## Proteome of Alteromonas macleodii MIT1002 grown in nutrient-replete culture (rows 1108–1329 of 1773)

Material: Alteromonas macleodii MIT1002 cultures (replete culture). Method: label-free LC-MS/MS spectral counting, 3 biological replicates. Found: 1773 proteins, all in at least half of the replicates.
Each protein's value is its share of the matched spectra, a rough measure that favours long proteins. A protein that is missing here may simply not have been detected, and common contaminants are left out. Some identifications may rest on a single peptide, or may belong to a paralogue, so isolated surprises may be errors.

rank	gene or accession	description	abundance (%)
1108	VTP56066.1	acetolactate synthase-1/2/3 large subunit	0.024
1109	VTP53016.1	putative permease	0.023
1110	VTP55853.1	Protein of unknown function (DUF2959)	0.023
1111	VTP50060.1	flagellar FliL protein	0.023
1112	VTP51118.1		0.023
1113	VTP51006.1	C-terminal domain	0.023
1114	VTP52176.1	Response regulator receiver domain-containing protein	0.023
1115	VTP55592.1	Outer membrane protein TolC	0.023
1116	VTP54628.1	diguanylate cyclase (GGDEF) domain-containing protein	0.023
1117	VTP54645.1	16S rRNA m(3)U-1498 methyltransferase	0.023
1118	VTP51400.1	hypothetical protein MIT1002_01367	0.023
1119	VTP51108.1	cationic peptide transport system ATP-binding protein	0.023
1120	VTP53661.1	hypothetical protein MIT1002_02546	0.023
1121	VTP54728.1	isocitrate dehydrogenase kinase/phosphatase	0.023
1122	VTP51037.1	N-acetyl sugar amidotransferase	0.023
1123	VTP50942.1	cytochrome c biogenesis protein CcmG	0.023
1124	VTP55992.1	ATP-binding cassette	0.023
1125	VTP50986.1	site-2 protease. Metallo peptidase. MEROPS family M50B	0.023
1126	VTP52616.1	hypothetical protein MIT1002_02003	0.023
1127	VTP54917.1	lipopolysaccharide export system permease protein	0.023
1128	VTP50048.1	LSU ribosomal protein L33P	0.023
1129	VTP54235.1	hypothetical protein MIT1002_02848	0.023
1130	VTP51322.1	NtrC family	0.023
1131	VTP51057.1	Fis family	0.023
1132	VTP50355.1	Sugar phosphate isomerase/epimerase	0.023
1133	VTP50255.1	hypothetical protein MIT1002_00265	0.023
1134	VTP52590.1	LytTR family	0.023
1135	VTP50716.1	O-sialoglycoprotein endopeptidase	0.023
1136	VTP50704.1	Ribulose-5-phosphate 4-epimerase/Fuculose-1-phosphate aldolase	0.023
1137	VTP51308.1	response regulator receiver protein	0.023
1138	VTP53877.1	adenine phosphoribosyltransferase	0.023
1139	VTP54943.1	type I restriction enzyme M protein	0.022
1140	VTP55883.1	hypothetical protein MIT1002_03687	0.022
1141	VTP51392.1	Ribosomal protein S18 acetylase RimI	0.022
1142	VTP50144.1	ATP-dependent DNA helicase UvrD	0.022
1143	VTP55718.1	TIGR02647 family protein	0.022
1144	VTP54223.1	N-acyl amino acid synthase	0.022
1145	VTP50204.1	MSHA pilin protein MshB	0.022
1146	VTP56538.1	carboxylesterase BioH (pimeloyl-CoA synthesis)	0.022
1147	VTP50018.1	LysM domain-containing protein	0.022
1148	VTP51817.1	gamma-glutamyltranspeptidase / glutathione hydrolase	0.022
1149	VTP51007.1	hypothetical protein MIT1002_01033	0.022
1150	VTP56286.1	long-chain fatty acid transport protein	0.022
1151	VTP50191.1	homodimeric glycerol 3-phosphate dehydrogenase (quinone)	0.022
1152	VTP54149.1	serine O-acetyltransferase	0.022
1153	VTP54939.1	R subunit	0.022
1154	VTP53711.1	Diacylglycerol O-acyltransferase	0.022
1155	VTP54302.1	KDO2-lipid IV(A) lauroyltransferase	0.022
1156	VTP56678.1	R subunit	0.022
1157	VTP53941.1	farnesyl diphosphate synthase	0.022
1158	VTP50765.1	Thiol:disulfide interchange protein DsbC	0.022
1159	VTP56760.1	tRNA modification GTPase trmE	0.022
1160	VTP54460.1	ATP-dependent DNA helicase	0.022
1161	VTP54758.1	Glycosyltransferase involved in cell wall bisynthesis	0.022
1162	VTP53949.1	NusB antitermination factor	0.022
1163	VTP52352.1	diguanylate cyclase/phosphodiesterase	0.022
1164	VTP51710.1	UPF0145 family	0.022
1165	VTP55497.1	NMT1/THI5 like	0.022
1166	VTP54907.1	putative spermidine/putrescine transport system substrate-binding protein	0.022
1167	VTP50964.1	7-cyano-7-deazaguanine reductase	0.022
1168	VTP55491.1	ArgR family	0.021
1169	VTP52650.1	hypothetical protein MIT1002_02021	0.021
1170	VTP52166.1	ribosomal large subunit pseudouridine synthase F	0.021
1171	VTP51875.1	Glycosyltransferase involved in cell wall bisynthesis	0.021
1172	VTP50198.1	MSHA biogenesis protein MshL	0.021
1173	VTP54792.1	2-methylaconitate cis-trans isomerase	0.021
1174	VTP50850.1	ACT domain protein	0.021
1175	VTP52404.1	hypothetical protein MIT1002_01897	0.021
1176	VTP53522.1	Response regulator c-di-GMP phosphodiesterase	0.021
1177	VTP53339.1	Rhodanese-related sulfurtransferase	0.021
1178	VTP50844.1	hydrophobe/amphiphile efflux-1 (HAE1) family protein	0.021
1179	VTP50014.1	trk system potassium uptake protein TrkA	0.021
1180	VTP51813.1	(S)-ureidoglycine-glyoxylate aminotransferase	0.021
1181	VTP54591.1	UDP-N-acetylmuramoylalanine--D-glutamate ligase	0.021
1182	VTP50574.1	hypothetical protein MIT1002_00595	0.021
1183	VTP50220.1	ribosome-associated protein	0.021
1184	VTP52536.1	LacI family	0.021
1185	VTP54893.1	Fis family	0.021
1186	VTP55401.1	hypothetical protein MIT1002_03448	0.021
1187	VTP53191.1	hypothetical protein MIT1002_02299	0.021
1188	VTP55291.1	S subunit	0.021
1189	VTP53397.1	glucose-6-phosphate 1-epimerase	0.021
1190	VTP50223.1	beta-galactosidase	0.021
1191	VTP53979.1	Pyridoxamine 5'-phosphate oxidase	0.021
1192	VTP50607.1	protein-L-isoaspartate(D-aspartate) O-methyltransferase	0.021
1193	VTP51162.1	NAD(P)H-dependent FMN reductase	0.021
1194	VTP53998.1	MaoC like domain-containing protein	0.021
1195	VTP50411.1	Multidrug efflux pump subunit AcrB	0.021
1196	VTP53171.1	DNA-binding protein H-NS	0.021
1197	VTP56500.1	Outer membrane protein beta-barrel domain-containing protein	0.021
1198	VTP50141.1	magnesium transporter	0.021
1199	VTP52090.1	acyl carrier protein	0.021
1200	VTP52324.1	LPS-assembly lipoprotein	0.021
1201	VTP52874.1	hypothetical protein MIT1002_02133	0.021
1202	VTP50227.1	16S rRNA m(2)G 1207 methyltransferase	0.021
1203	VTP54567.1	aspartoacylase	0.021
1204	VTP51112.1	cationic peptide transport system substrate-binding protein	0.021
1205	VTP51065.1	flagellar FliL protein	0.021
1206	VTP51752.1	MFP subunit	0.021
1207	VTP53867.1	hypothetical protein MIT1002_02650	0.021
1208	VTP54762.1	16S rRNA (cytidine1402-2'-O)-methyltransferase	0.021
1209	VTP50763.1	DnaJ like chaperone protein	0.021
1210	VTP50185.1	alpha-galactosidase	0.021
1211	VTP51600.1	apolipoprotein N-acyltransferase	0.021
1212	VTP50858.1	LysR family	0.021
1213	VTP50426.1	ribulose-5-phosphate 3-epimerase	0.021
1214	VTP51203.1	monothiol glutaredoxin	0.021
1215	VTP52530.1	Glycosidase	0.021
1216	VTP52884.1	universal stress protein E	0.021
1217	VTP56088.1	N-acetylmuramoyl-L-alanine amidase	0.021
1218	VTP50623.1	triphosphatase	0.021
1219	VTP51384.1	Multidrug efflux pump subunit AcrB	0.021
1220	VTP52592.1	6-phosphofructokinase	0.021
1221	VTP50632.1	diguanylate cyclase	0.021
1222	VTP51478.1	putative ABC transport system ATP-binding protein	0.021
1223	VTP50028.1	CDP-glycerol glycerophosphotransferase	0.021
1224	VTP52888.1	NTE family protein	0.021
1225	VTP50817.1	Acid stress-induced BolA-like protein IbaG/YrbA	0.021
1226	VTP50138.1	glutathione S-transferase	0.021
1227	VTP52890.1	Protein of unknown function (DUF2987)	0.021
1228	VTP55279.1	U17-dihydrouridine synthase	0.021
1229	VTP54480.1	hypothetical protein MIT1002_02970	0.021
1230	VTP56212.1	iron complex outermembrane recepter protein	0.021
1231	VTP52282.1	bacterial translation initiation factor 1 (bIF-1)	0.021
1232	VTP53635.1	DedD protein	0.021
1233	VTP52330.1	lon-related putative ATP-dependent protease	0.021
1234	VTP54839.1	Cystathionine beta-lyase/cystathionine gamma-synthase	0.021
1235	VTP53915.1	ribosomal large subunit pseudouridine synthase D	0.02
1236	VTP50853.1	PhoT family	0.019
1237	VTP54277.1	exosortase A	0.019
1238	VTP55115.1	DeoR family	0.019
1239	VTP55131.1	hypothetical protein MIT1002_03308	0.019
1240	VTP51883.1	colanic acid/amylovoran biosynthesis protein	0.019
1241	VTP50950.1	capsular polysaccharide transport system ATP-binding protein	0.019
1242	VTP50729.1	two component transcriptional regulator	0.019
1243	VTP50919.1	type II secretion system protein A	0.019
1244	VTP53163.1	Glycogen recognition site of AMP-activated protein kinase	0.019
1245	VTP54905.1	SPFH domain / Band 7 family protein	0.019
1246	VTP55377.1	Cellulose synthase operon protein C C-terminus (BCSC_C)	0.019
1247	VTP50833.1	PAS domain S-box-containing protein	0.019
1248	VTP51033.1	Protein of unknown function DUF115	0.019
1249	VTP56532.1	Papain family cysteine protease	0.019
1250	VTP51346.1	Cell division and transport-associated protein TolR	0.019
1251	VTP53626.1	Carboxypeptidase C (cathepsin A)	0.019
1252	VTP50271.1	hydrogenase maturation protein HypF	0.019
1253	VTP50904.1	hypothetical protein MIT1002_00928	0.019
1254	VTP51292.1	16S rRNA processing protein RimM	0.019
1255	VTP56146.1	putative ABC transport system ATP-binding protein	0.019
1256	VTP56154.1	X-X-X-Leu-X-X-Gly heptad repeat-containing protein	0.019
1257	VTP51274.1	hypothetical protein MIT1002_01300	0.019
1258	VTP53971.1	PilZ domain-containing protein	0.019
1259	VTP54374.1	hypothetical protein MIT1002_02917	0.019
1260	VTP52652.1	GAF domain-containing protein	0.019
1261	VTP51051.1	N-acylneuraminate cytidylyltransferase	0.019
1262	VTP51396.1	MFP subunit	0.019
1263	VTP51163.1	Tetratricopeptide repeat-containing protein	0.019
1264	VTP54531.1	hypothetical protein MIT1002_02997	0.019
1265	VTP53743.1	ribonuclease D	0.019
1266	VTP56710.1	LacI family	0.019
1267	VTP51484.1	8-dihydroneopterin triphosphate epimerase	0.019
1268	VTP54672.1	glutathione S-transferase	0.019
1269	VTP50657.1	hypothetical protein MIT1002_00678	0.019
1270	VTP51542.1	Alcohol dehydrogenase	0.019
1271	VTP50015.1	16S rRNA m(5)C-967 methyltransferase	0.019
1272	VTP50441.1	protein of unknown function (DUF4382)	0.019
1273	VTP56010.1	Predicted oxidoreductase	0.019
1274	VTP53937.1	chemotaxis protein MotA	0.019
1275	VTP51055.1	Fis family	0.019
1276	VTP51364.1	Phosphate-selective porin	0.019
1277	VTP52014.1	TIGR03503 family protein	0.019
1278	VTP52268.1	high frequency lysogenization protein	0.019
1279	VTP50481.1	oligoribonuclease	0.019
1280	VTP55871.1	cell division ATP-binding protein FtsE	0.019
1281	VTP56724.1	glutathione S-transferase	0.019
1282	VTP50275.1	Cupredoxin-like domain-containing protein	0.019
1283	VTP52468.1	hypothetical protein MIT1002_01929	0.019
1284	VTP50661.1	translation elongation factor P (EF-P)	0.019
1285	VTP56122.1	MOSC domain-containing protein YiiM	0.019
1286	VTP53929.1	Predicted NAD/FAD-binding protein	0.019
1287	VTP50404.1	gamma-glutamyltransferase 2. Threonine peptidase. MEROPS family T03	0.019
1288	VTP54641.1	Peptidase family M48	0.019
1289	VTP51895.1	Dolichyl-phosphate-mannose-protein mannosyltransferase	0.019
1290	VTP55000.1	glutamate dehydrogenase (NADP)	0.019
1291	VTP56599.1	Dipeptidyl aminopeptidase/acylaminoacyl peptidase	0.019
1292	VTP55919.1	TonB family C-terminal domain-containing protein	0.019
1293	VTP55742.1	hypothetical protein MIT1002_03626	0.019
1294	VTP51093.1	transcriptional regulator	0.019
1295	VTP50465.1	tRNA (cytidine/uridine-2'-O-)-methyltransferase	0.019
1296	VTP54501.1	M28 family	0.019
1297	VTP52318.1	ribosome-associated protein	0.019
1298	VTP54549.1	AmpD protein	0.019
1299	VTP56625.1	AarF/ABC1/UbiB family	0.019
1300	VTP54382.1	Major royal jelly protein	0.017
1301	VTP51116.1	phage shock protein C (PspC) family protein	0.017
1302	VTP54587.1	UDP-N-acetylglucosamine-N-acetylmuramylpentapeptide N-acetylglucosamine transferase	0.017
1303	VTP50706.1	membrane fusion protein	0.017
1304	VTP52436.1	hypothetical protein MIT1002_01913	0.017
1305	VTP56204.1	cytochrome bd-I ubiquinol oxidase subunit 1 apoprotein	0.017
1306	VTP53353.1	Signal transduction histidine kinase	0.017
1307	VTP56492.1		0.017
1308	VTP56148.1	putative ABC transport system permease protein	0.017
1309	VTP55570.1	hypothetical protein MIT1002_03532	0.017
1310	VTP53783.1	hypothetical protein MIT1002_02607	0.017
1311	VTP55479.1	Na+-transporting NADH:ubiquinone oxidoreductase subunit B	0.017
1312	VTP50696.1	MazF antagonist	0.017
1313	VTP53311.1	DNA helicase/exodeoxyribonuclease V	0.017
1314	VTP56548.1	3-dioxygenase	0.017
1315	VTP51932.1	Exodeoxyribonuclease III	0.017
1316	VTP55201.1	Mechanosensitive ion channel	0.017
1317	VTP54517.1	Signal transduction histidine kinase	0.017
1318	VTP55909.1	ABC-2 type transport system ATP-binding protein	0.017
1319	VTP50063.1	hypothetical protein MIT1002_00070	0.017
1320	VTP53671.1	Protein of unknown function (DUF1826)	0.017
1321	VTP52810.1	4-oxalocrotonate tautomerase	0.017
1322	VTP54971.1	M78 family	0.017
1323	VTP52224.1		0.017
1324	VTP58067.1	hypothetical protein MIT1002_04160	0.017
1325	VTP56202.1	cytochrome bd-I ubiquinol oxidase subunit 2 apoprotein	0.017
1326	VTP51090.1	hypothetical protein MIT1002_01116	0.017
1327	VTP55931.1	Hypothetical protein MIT1002_03711	0.017
1328	VTP52002.1	PilZ domain-containing protein	0.017
1329	VTP50883.1	CreA protein	0.017